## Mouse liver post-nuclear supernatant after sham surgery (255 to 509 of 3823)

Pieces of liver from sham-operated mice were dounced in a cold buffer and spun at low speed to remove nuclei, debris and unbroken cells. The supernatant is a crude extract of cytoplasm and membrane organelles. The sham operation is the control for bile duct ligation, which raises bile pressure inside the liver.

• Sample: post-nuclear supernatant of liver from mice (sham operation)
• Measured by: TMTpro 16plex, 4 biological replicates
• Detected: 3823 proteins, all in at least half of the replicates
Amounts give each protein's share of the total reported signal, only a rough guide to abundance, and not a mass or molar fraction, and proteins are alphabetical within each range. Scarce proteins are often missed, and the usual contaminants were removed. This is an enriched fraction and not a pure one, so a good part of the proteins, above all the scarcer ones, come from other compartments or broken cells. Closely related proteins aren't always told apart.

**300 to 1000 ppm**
{"Gene": "Aacs", "Accession": "Q9D2R0", "Annotated in": "cytoplasm and cytosol"}
{"Gene": "Abcf1", "Accession": "Q6P542", "Annotated in": "cytoplasm and nucleus"}
{"Gene": "Acaa1b", "Accession": "Q8VCH0", "Annotated in": "peroxisome"}
{"Gene": "Aco2", "Accession": "Q99KI0", "Annotated in": "mitochondrion"}
{"Gene": "Acot1", "Accession": "O55137", "Annotated in": "cytoplasm and cytosol"}
{"Gene": "Acox1", "Accession": "Q9R0H0", "Annotated in": "peroxisome"}
{"Gene": "Actr2", "Accession": "P61161", "Annotated in": "cytoplasm and cytoskeleton"}
{"Gene": "Actr3", "Accession": "Q99JY9", "Annotated in": "cytoplasm and cytoskeleton"}
{"Gene": "Aimp2", "Accession": "Q8R010", "Annotated in": "cytoplasm and cytosol"}
{"Gene": "Akr1c14", "Accession": "Q91WT7", "Annotated in": ""}
{"Gene": "Akr1c19", "Accession": "G3X9Y6", "Annotated in": ""}
{"Gene": "Akr1d1", "Accession": "Q8VCX1", "Annotated in": "cytoplasm"}
{"Gene": "Akr1e2", "Accession": "Q9DCT1", "Annotated in": "cytoplasm"}
{"Gene": "Aldh3a2", "Accession": "P47740", "Annotated in": "membrane and microsome membrane"}
{"Gene": "Aldh4a1", "Accession": "Q8CHT0", "Annotated in": "mitochondrion"}
{"Gene": "Aldoa", "Accession": "P05064", "Annotated in": "cytoplasm and myofibril"}
{"Gene": "Amdhd1", "Accession": "Q9DBA8", "Annotated in": ""}
{"Gene": "Anp32a", "Accession": "O35381", "Annotated in": "nucleus and cytoplasm"}
{"Gene": "Anxa1", "Accession": "P10107", "Annotated in": "nucleus and cytoplasm"}
{"Gene": "Anxa4", "Accession": "P97429", "Annotated in": "zymogen granule membrane"}
{"Gene": "Anxa7", "Accession": "Q07076", "Annotated in": ""}
{"Gene": "Aox1", "Accession": "O54754", "Annotated in": "cytoplasm"}
{"Gene": "Ap1b1", "Accession": "O35643", "Annotated in": "cytoplasmic vesicle and clathrin-coated vesicle membrane"}
{"Gene": "Ap2m1", "Accession": "P84091", "Annotated in": "cell membrane and membrane"}
{"Gene": "Apeh", "Accession": "Q8R146", "Annotated in": "cytoplasm"}
{"Gene": "Arfgap2", "Accession": "Q99K28", "Annotated in": "cytoplasm and Golgi"}
{"Gene": "Arhgdia", "Accession": "Q99PT1", "Annotated in": "cytoplasm"}
{"Gene": "As3mt", "Accession": "Q91WU5", "Annotated in": "cytoplasm and cytosol"}
{"Gene": "Aspdh", "Accession": "Q9DCQ2", "Annotated in": ""}
{"Gene": "Atic", "Accession": "Q9CWJ9", "Annotated in": "cytoplasm and cytosol"}
{"Gene": "Atp5f1b", "Accession": "P56480", "Annotated in": "mitochondrion"}
{"Gene": "C4b", "Accession": "P01029", "Annotated in": "secreted and cell surface"}
{"Gene": "Cand1", "Accession": "Q6ZQ38", "Annotated in": "cytoplasm and nucleus"}
{"Gene": "Canx", "Accession": "P35564", "Annotated in": "endoplasmic reticulum and mitochondrion"}
{"Gene": "Caprin1", "Accession": "Q60865", "Annotated in": "cytoplasm and cytoplasmic ribonucleoprotein granule"}
{"Gene": "Capzb", "Accession": "P47757", "Annotated in": "cytoplasm and cytoskeleton"}
{"Gene": "Cct4", "Accession": "P80315", "Annotated in": "cytoplasm and melanosome"}
{"Gene": "Cdc37", "Accession": "Q61081", "Annotated in": "cytoplasm"}
{"Gene": "Ces1", "Accession": "Q8VCC2", "Annotated in": "endoplasmic reticulum and cytoplasm"}
{"Gene": "Ces2a", "Accession": "Q8QZR3", "Annotated in": "microsome"}
{"Gene": "Ces2e", "Accession": "Q8BK48", "Annotated in": "microsome"}
{"Gene": "Cfl1", "Accession": "P18760", "Annotated in": "nucleus and cytoplasm"}
{"Gene": "Cmpk1", "Accession": "Q9DBP5", "Annotated in": "nucleus and cytoplasm"}
{"Gene": "Cndp2", "Accession": "Q9D1A2", "Annotated in": "cytoplasm"}
{"Gene": "Cobll1", "Accession": "Q3UMF0", "Annotated in": ""}
{"Gene": "Comt", "Accession": "O88587", "Annotated in": "cytoplasm and cell membrane"}
{"Gene": "Copa", "Accession": "Q8CIE6", "Annotated in": "cytoplasm and Golgi"}
{"Gene": "Copb1", "Accession": "Q9JIF7", "Annotated in": "cytoplasm and Golgi"}
{"Gene": "Copb2", "Accession": "O55029", "Annotated in": "cytoplasm and cytosol"}
{"Gene": "Copg1", "Accession": "Q9QZE5", "Annotated in": "cytoplasm and cytosol"}
{"Gene": "Coro1b", "Accession": "Q9WUM3", "Annotated in": "cytoplasm and cytoskeleton"}
{"Gene": "Cryz", "Accession": "P47199", "Annotated in": "cytoplasm"}
{"Gene": "Csde1", "Accession": "Q91W50", "Annotated in": "cytoplasm and stress granule"}
{"Gene": "Cyb5r3", "Accession": "Q9DCN2", "Annotated in": "endoplasmic reticulum and mitochondrion"}
{"Gene": "Cyp1a2", "Accession": "P00186", "Annotated in": "endoplasmic reticulum and microsome membrane"}
{"Gene": "Cyp2c50", "Accession": "Q91X77", "Annotated in": "endoplasmic reticulum and microsome membrane"}
{"Gene": "Cyp3a11", "Accession": "Q64459", "Annotated in": "endoplasmic reticulum and microsome membrane"}
{"Gene": "Dctn1", "Accession": "O08788", "Annotated in": "cytoplasm and cytoskeleton"}
{"Gene": "Dcxr", "Accession": "Q91X52", "Annotated in": "membrane and apical cell membrane"}
{"Gene": "Ddb1", "Accession": "Q3U1J4", "Annotated in": "cytoplasm and nucleus"}
{"Gene": "Ddi2", "Accession": "A2ADY9", "Annotated in": "cytoplasm and cytosol"}
{"Gene": "Ddx1", "Accession": "Q91VR5", "Annotated in": "nucleus and cytoplasm"}
{"Gene": "Ddx46", "Accession": "Q569Z5", "Annotated in": "nucleus and cajal body"}
{"Gene": "Dhfr", "Accession": "P00375", "Annotated in": "mitochondrion and cytoplasm"}
{"Gene": "Dhrs4", "Accession": "Q99LB2", "Annotated in": "peroxisome"}
{"Gene": "Dhx9", "Accession": "O70133", "Annotated in": "nucleus and nucleoplasm"}
{"Gene": "Dnajc3", "Accession": "Q91YW3", "Annotated in": "endoplasmic reticulum"}
{"Gene": "Dnm1l", "Accession": "Q8K1M6", "Annotated in": "cytoplasm and cytosol"}
{"Gene": "Dnpep", "Accession": "Q9Z2W0", "Annotated in": "cytoplasm"}
{"Gene": "Dpysl2", "Accession": "O08553", "Annotated in": "cytoplasm and cytosol"}
{"Gene": "Eef1b", "Accession": "O70251", "Annotated in": ""}
{"Gene": "Egfr", "Accession": "Q01279", "Annotated in": "cell membrane and endoplasmic reticulum"}
{"Gene": "Ehd3", "Accession": "Q9QXY6", "Annotated in": "recycling endosome membrane and cell membrane"}
{"Gene": "Ehhadh", "Accession": "Q9DBM2", "Annotated in": "peroxisome"}
{"Gene": "Eif2s2", "Accession": "Q99L45", "Annotated in": "cytoplasm and cytosol"}
{"Gene": "Eif2s3x", "Accession": "Q9Z0N1", "Annotated in": "cytoplasm and cytosol"}
{"Gene": "Eif4a1", "Accession": "P60843", "Annotated in": "cytoplasm and perinuclear region"}
{"Gene": "Eif5", "Accession": "P59325", "Annotated in": "cytoplasm"}
{"Gene": "Eif5b", "Accession": "Q05D44", "Annotated in": "cytoplasm"}
{"Gene": "Ephx1", "Accession": "Q9D379", "Annotated in": "microsome membrane and endoplasmic reticulum"}
{"Gene": "Etfa", "Accession": "Q99LC5", "Annotated in": "mitochondrion"}
{"Gene": "Etfb", "Accession": "Q9DCW4", "Annotated in": "mitochondrion"}
{"Gene": "Etnppl", "Accession": "Q8BWU8", "Annotated in": "mitochondrion"}
{"Gene": "Farsb", "Accession": "Q9WUA2", "Annotated in": "cytoplasm"}
{"Gene": "Fdps", "Accession": "Q920E5", "Annotated in": "cytoplasm"}
{"Gene": "Fgg", "Accession": "Q8VCM7", "Annotated in": "secreted"}
{"Gene": "Fggy", "Accession": "A2AJL3", "Annotated in": ""}
{"Gene": "Fkbp3", "Accession": "Q62446", "Annotated in": "nucleus"}
{"Gene": "Fkbp4", "Accession": "P30416", "Annotated in": "cytoplasm and cytosol"}
{"Gene": "Flna", "Accession": "Q8BTM8", "Annotated in": "cytoplasm and cell cortex"}
{"Gene": "Galm", "Accession": "Q8K157", "Annotated in": "cytoplasm"}
{"Gene": "Ganab", "Accession": "Q8BHN3", "Annotated in": "endoplasmic reticulum and Golgi"}
{"Gene": "Gars1", "Accession": "Q9CZD3", "Annotated in": "cytoplasm and mitochondrion"}
{"Gene": "Gart", "Accession": "Q64737", "Annotated in": ""}
{"Gene": "Gbe1", "Accession": "Q9D6Y9", "Annotated in": ""}
{"Gene": "Gclc", "Accession": "P97494", "Annotated in": ""}
{"Gene": "Gcn1", "Accession": "E9PVA8", "Annotated in": "cytoplasm"}
{"Gene": "Gk", "Accession": "Q64516", "Annotated in": "mitochondrion and nucleus"}
{"Gene": "Got2", "Accession": "P05202", "Annotated in": "mitochondrion and cell membrane"}
{"Gene": "Gpx1", "Accession": "P11352", "Annotated in": "cytoplasm and mitochondrion"}
{"Gene": "Gspt1", "Accession": "Q8R050", "Annotated in": ""}
{"Gene": "Gsta2", "Accession": "P10648", "Annotated in": ""}
{"Gene": "Gsta4", "Accession": "P24472", "Annotated in": "cytoplasm"}
{"Gene": "Gstm3", "Accession": "P19639", "Annotated in": "cytoplasm"}
{"Gene": "Gsto1", "Accession": "O09131", "Annotated in": "cytoplasm and cytosol"}
{"Gene": "Gstt1", "Accession": "Q64471", "Annotated in": "cytoplasm and nucleus"}
{"Gene": "Gulo", "Accession": "P58710", "Annotated in": "microsome membrane and endoplasmic reticulum"}
{"Gene": "Gys2", "Accession": "Q8VCB3", "Annotated in": ""}
{"Gene": "H1-2", "Accession": "P15864", "Annotated in": "nucleus and chromosome"}
{"Gene": "H1-3", "Accession": "P43277", "Annotated in": "nucleus and chromosome"}
{"Gene": "Hacl1", "Accession": "Q9QXE0", "Annotated in": "peroxisome"}
{"Gene": "Hagh", "Accession": "Q99KB8", "Annotated in": "mitochondrion and cytoplasm"}
{"Gene": "Hars1", "Accession": "Q61035", "Annotated in": "cytoplasm"}
{"Gene": "Hist2h2aa1", "Accession": "Q6GSS7", "Annotated in": "nucleus and chromosome"}
{"Gene": "Hmgcs2", "Accession": "P54869", "Annotated in": "mitochondrion"}
{"Gene": "Hmgn1", "Accession": "P18608", "Annotated in": "nucleus and cytoplasm"}
{"Gene": "Hnrnpab", "Accession": "Q99020", "Annotated in": "nucleus and cytoplasm"}
{"Gene": "Hnrnpd", "Accession": "Q60668", "Annotated in": "nucleus and cytoplasm"}
{"Gene": "Hnrnpm", "Accession": "Q9D0E1", "Annotated in": "nucleus"}
{"Gene": "Hnrnpul2", "Accession": "Q00PI9", "Annotated in": "nucleus"}
{"Gene": "Hpx", "Accession": "Q91X72", "Annotated in": "secreted"}
{"Gene": "Hsd11b1", "Accession": "P50172", "Annotated in": "endoplasmic reticulum"}
{"Gene": "Hsd17b4", "Accession": "P51660", "Annotated in": "peroxisome"}
{"Gene": "Hspa1b", "Accession": "P17879", "Annotated in": "cytoplasm and cytoskeleton"}
{"Gene": "Hspa4l", "Accession": "P48722", "Annotated in": "cytoplasm and nucleus"}
{"Gene": "Ide", "Accession": "Q9JHR7", "Annotated in": "cytoplasm and cytosol"}
{"Gene": "Kars1", "Accession": "Q99MN1", "Annotated in": "cytoplasm and cytosol"}
{"Gene": "Khsrp", "Accession": "Q3U0V1", "Annotated in": "nucleus and cytoplasm"}
{"Gene": "Kif5b", "Accession": "Q61768", "Annotated in": "cytoplasm and cytoskeleton"}
{"Gene": "Kng1", "Accession": "O08677", "Annotated in": "secreted and extracellular space"}
{"Gene": "Krt18", "Accession": "P05784", "Annotated in": "nucleus and cytoplasm"}
{"Gene": "Krt8", "Accession": "P11679", "Annotated in": "cytoplasm and nucleus"}
{"Gene": "Kynu", "Accession": "Q9CXF0", "Annotated in": "cytoplasm and cytosol"}
{"Gene": "Lactb2", "Accession": "Q99KR3", "Annotated in": "mitochondrion"}
{"Gene": "Lars1", "Accession": "Q8BMJ2", "Annotated in": "cytoplasm"}
{"Gene": "Lcp1", "Accession": "Q61233", "Annotated in": "cytoplasm and cytoskeleton"}
{"Gene": "Ldha", "Accession": "P06151", "Annotated in": "cytoplasm"}
{"Gene": "Lima1", "Accession": "Q9ERG0", "Annotated in": "cytoplasm and cell junction"}
{"Gene": "Lmna", "Accession": "P48678", "Annotated in": "nucleus and nucleoplasm"}
{"Gene": "Lrrc59", "Accession": "Q922Q8", "Annotated in": "microsome membrane and endoplasmic reticulum"}
{"Gene": "Lta4h", "Accession": "P24527", "Annotated in": "cytoplasm"}
{"Gene": "Map4", "Accession": "P27546", "Annotated in": "cytoplasm and cytoskeleton"}
{"Gene": "Mars1", "Accession": "Q68FL6", "Annotated in": "cytoplasm and cytosol"}
{"Gene": "Mdh2", "Accession": "P08249", "Annotated in": "mitochondrion"}
{"Gene": "Mgst1", "Accession": "Q91VS7", "Annotated in": "endoplasmic reticulum and mitochondrion"}
{"Gene": "Msra", "Accession": "Q9D6Y7", "Annotated in": "mitochondrion and cytoplasm"}
{"Gene": "Mtus1", "Accession": "Q5HZI1", "Annotated in": "mitochondrion and Golgi"}
{"Gene": "Myo18a", "Accession": "Q9JMH9", "Annotated in": "Golgi and cytoplasm"}
{"Gene": "Myo6", "Accession": "Q64331", "Annotated in": "Golgi and nucleus"}
{"Gene": "Naprt", "Accession": "Q8CC86", "Annotated in": "cytoplasm and cytosol"}
{"Gene": "Nars1", "Accession": "Q8BP47", "Annotated in": "cytoplasm"}
{"Gene": "Ndrg2", "Accession": "Q9QYG0", "Annotated in": "cytoplasm and perinuclear region"}
{"Gene": "Nme2", "Accession": "Q01768", "Annotated in": "cytoplasm and cell projection"}
{"Gene": "Nolc1", "Accession": "E9Q5C9", "Annotated in": "nucleus and nucleolus"}
{"Gene": "Nono", "Accession": "Q99K48", "Annotated in": "nucleus and nucleolus"}
{"Gene": "Nqo2", "Accession": "Q9JI75", "Annotated in": "cytoplasm"}
{"Gene": "Nsfl1c", "Accession": "Q9CZ44", "Annotated in": "nucleus and Golgi"}
{"Gene": "Numa1", "Accession": "E9Q7G0", "Annotated in": "nucleus and nucleoplasm"}
{"Gene": "Ola1", "Accession": "Q9CZ30", "Annotated in": "cytoplasm and nucleus"}
{"Gene": "Otc", "Accession": "P11725", "Annotated in": "mitochondrion"}
{"Gene": "Paics", "Accession": "Q9DCL9", "Annotated in": ""}
{"Gene": "Papss2", "Accession": "O88428", "Annotated in": ""}
{"Gene": "Park7", "Accession": "Q99LX0", "Annotated in": "cell membrane and cytoplasm"}
{"Gene": "Pcbp1", "Accession": "P60335", "Annotated in": "nucleus and cytoplasm"}
{"Gene": "Pcyt2", "Accession": "Q922E4", "Annotated in": ""}
{"Gene": "Pdap1", "Accession": "Q3UHX2", "Annotated in": ""}
{"Gene": "Pdia5", "Accession": "Q921X9", "Annotated in": "endoplasmic reticulum"}
{"Gene": "Pdia6", "Accession": "Q922R8", "Annotated in": "endoplasmic reticulum and cell membrane"}
{"Gene": "Pdzk1", "Accession": "Q9JIL4", "Annotated in": "membrane and cell membrane"}
{"Gene": "Pfn1", "Accession": "P62962", "Annotated in": "cytoplasm and cytoskeleton"}
{"Gene": "Pgd", "Accession": "Q9DCD0", "Annotated in": "cytoplasm"}
{"Gene": "Plg", "Accession": "P20918", "Annotated in": "secreted"}
{"Gene": "Plin2", "Accession": "P43883", "Annotated in": "membrane and lipid droplet"}
{"Gene": "Pls3", "Accession": "Q99K51", "Annotated in": "cytoplasm"}
{"Gene": "Pnp", "Accession": "P23492", "Annotated in": "cytoplasm"}
{"Gene": "Pnpo", "Accession": "Q91XF0", "Annotated in": ""}
{"Gene": "Ppa1", "Accession": "Q9D819", "Annotated in": "cytoplasm"}
{"Gene": "Ppm1b", "Accession": "P36993", "Annotated in": "cytoplasm and cytosol"}
{"Gene": "Prdx2", "Accession": "Q61171", "Annotated in": "cytoplasm"}
{"Gene": "Prkcsh", "Accession": "O08795", "Annotated in": "endoplasmic reticulum"}
{"Gene": "Prpsap1", "Accession": "Q9D0M1", "Annotated in": ""}
{"Gene": "Psma1", "Accession": "Q9R1P4", "Annotated in": "cytoplasm and nucleus"}
{"Gene": "Psma2", "Accession": "P49722", "Annotated in": "cytoplasm and nucleus"}
{"Gene": "Psma4", "Accession": "Q9R1P0", "Annotated in": "cytoplasm and nucleus"}
{"Gene": "Psma6", "Accession": "Q9QUM9", "Annotated in": "cytoplasm and nucleus"}
{"Gene": "Psma7", "Accession": "Q9Z2U0", "Annotated in": "cytoplasm and nucleus"}
{"Gene": "Psmc1", "Accession": "P62192", "Annotated in": "cytoplasm and nucleus"}
{"Gene": "Psmc2", "Accession": "P46471", "Annotated in": "cytoplasm"}
{"Gene": "Psmc6", "Accession": "P62334", "Annotated in": "cytoplasm and nucleus"}
{"Gene": "Psmd11", "Accession": "Q8BG32", "Annotated in": ""}
{"Gene": "Psmd2", "Accession": "Q8VDM4", "Annotated in": ""}
{"Gene": "Psmd3", "Accession": "P14685", "Annotated in": ""}
{"Gene": "Pura", "Accession": "P42669", "Annotated in": "nucleus"}
{"Gene": "Q91V76", "Accession": "Q91V76", "Annotated in": "nucleus and cytoplasm"}
{"Gene": "Qars1", "Accession": "Q8BML9", "Annotated in": "cytoplasm and cytosol"}
{"Gene": "Qprt", "Accession": "Q91X91", "Annotated in": ""}
{"Gene": "Rab11b", "Accession": "P46638", "Annotated in": "recycling endosome membrane and cytoplasmic vesicle"}
{"Gene": "Rars1", "Accession": "Q9D0I9", "Annotated in": "cytoplasm and cytosol"}
{"Gene": "Rdh7", "Accession": "O88451", "Annotated in": "microsome and endoplasmic reticulum"}
{"Gene": "Rpl10", "Accession": "Q6ZWV3", "Annotated in": "cytoplasm"}
{"Gene": "Rpl10a", "Accession": "P53026", "Annotated in": "cytoplasm"}
{"Gene": "Rpl12", "Accession": "P35979", "Annotated in": "cytoplasm"}
{"Gene": "Rpl14", "Accession": "Q9CR57", "Annotated in": "cytoplasm"}
{"Gene": "Rpl15", "Accession": "Q9CZM2", "Annotated in": "cytoplasm"}
{"Gene": "Rpl18", "Accession": "P35980", "Annotated in": "cytoplasm and cytosol"}
{"Gene": "Rpl18a", "Accession": "P62717", "Annotated in": "cytoplasm"}
{"Gene": "Rpl21", "Accession": "O09167", "Annotated in": "cytoplasm and cytosol"}
{"Gene": "Rpl23a", "Accession": "P62751", "Annotated in": "cytoplasm and nucleus"}
{"Gene": "Rpl29", "Accession": "P47915", "Annotated in": "cytoplasm"}
{"Gene": "Rpl31", "Accession": "P62900", "Annotated in": "cytoplasm"}
{"Gene": "Rpl32", "Accession": "P62911", "Annotated in": "cytoplasm"}
{"Gene": "Rpl35", "Accession": "Q6ZWV7", "Annotated in": "cytoplasm"}
{"Gene": "Rpl7", "Accession": "P14148", "Annotated in": "cytoplasm"}
{"Gene": "Rps10", "Accession": "P63325", "Annotated in": "cytoplasm and nucleus"}
{"Gene": "Rps11", "Accession": "P62281", "Annotated in": "cytoplasm and nucleus"}
{"Gene": "Rps13", "Accession": "P62301", "Annotated in": "cytoplasm and nucleus"}
{"Gene": "Rps17", "Accession": "P63276", "Annotated in": "cytoplasm and nucleus"}
{"Gene": "Rps2", "Accession": "P25444", "Annotated in": "cytoplasm and nucleus"}
{"Gene": "Rps24", "Accession": "P62849", "Annotated in": "cytoplasm and nucleus"}
{"Gene": "Rps25", "Accession": "P62852", "Annotated in": "cytoplasm"}
{"Gene": "Rps6", "Accession": "P62754", "Annotated in": "cytoplasm and nucleus"}
{"Gene": "Rps7", "Accession": "P62082", "Annotated in": "cytoplasm and cytoskeleton"}
{"Gene": "Rps8", "Accession": "P62242", "Annotated in": "cytoplasm and membrane"}
{"Gene": "Rtcb", "Accession": "Q99LF4", "Annotated in": "nucleus and cytoplasm"}
{"Gene": "Sars1", "Accession": "P26638", "Annotated in": "cytoplasm and nucleus"}
{"Gene": "Sec23a", "Accession": "Q01405", "Annotated in": "cytoplasmic vesicle and copii-coated vesicle membrane"}
{"Gene": "Septin7", "Accession": "O55131", "Annotated in": "cytoplasm and chromosome"}
{"Gene": "Septin9", "Accession": "Q80UG5", "Annotated in": "cytoplasm and cytoskeleton"}
{"Gene": "Serbp1", "Accession": "Q9CY58", "Annotated in": "cytoplasm and nucleus"}
{"Gene": "Serpina1a", "Accession": "P07758", "Annotated in": "secreted"}
{"Gene": "Set", "Accession": "Q9EQU5", "Annotated in": "cytoplasm and cytosol"}
{"Gene": "Slc27a2", "Accession": "O35488", "Annotated in": "endoplasmic reticulum and peroxisome"}
{"Gene": "Slc27a5", "Accession": "Q4LDG0", "Annotated in": "endoplasmic reticulum and microsome"}
{"Gene": "Snx2", "Accession": "Q9CWK8", "Annotated in": "early endosome membrane and cell projection"}
{"Gene": "Sptbn1", "Accession": "Q62261", "Annotated in": "cytoplasm and cytoskeleton"}
{"Gene": "Sptbn2", "Accession": "Q68FG2", "Annotated in": ""}
{"Gene": "Srp54", "Accession": "P14576", "Annotated in": "nucleus and cytoplasm"}
{"Gene": "Srp68", "Accession": "Q8BMA6", "Annotated in": "cytoplasm and nucleus"}
{"Gene": "Srsf1", "Accession": "Q6PDM2", "Annotated in": "cytoplasm and nucleus"}
{"Gene": "Srsf2", "Accession": "Q62093", "Annotated in": "nucleus and nucleoplasm"}
{"Gene": "St13", "Accession": "Q99L47", "Annotated in": "cytoplasm"}
{"Gene": "Sult2a8", "Accession": "Q8BGL3", "Annotated in": "cytoplasm and cytosol"}
{"Gene": "Syncrip", "Accession": "Q7TMK9", "Annotated in": "nucleus and nucleoplasm"}
{"Gene": "Tcp1", "Accession": "P11983", "Annotated in": "cytoplasm and cytosol"}
{"Gene": "Thrap3", "Accession": "Q569Z6", "Annotated in": "nucleus and nucleoplasm"}
{"Gene": "Top1", "Accession": "Q04750", "Annotated in": "nucleus and nucleolus"}
{"Gene": "Tpp2", "Accession": "Q64514", "Annotated in": "cytoplasm and nucleus"}
{"Gene": "Tuba1c", "Accession": "P68373", "Annotated in": "cytoplasm and cytoskeleton"}
{"Gene": "Txnrd1", "Accession": "Q9JMH6", "Annotated in": "cytoplasm"}
{"Gene": "Ugt2b1", "Accession": "Q8R084", "Annotated in": ""}
{"Gene": "Uso1", "Accession": "Q9Z1Z0", "Annotated in": "cytoplasm and cytosol"}
{"Gene": "Usp5", "Accession": "P56399", "Annotated in": "cytoplasm and stress granule"}
{"Gene": "Yars1", "Accession": "Q91WQ3", "Annotated in": "cytoplasm and nucleus"}
{"Gene": "Ywhab", "Accession": "Q9CQV8", "Annotated in": "cytoplasm and melanosome"}
{"Gene": "Ywhae", "Accession": "P62259", "Annotated in": "nucleus and cytoplasm"}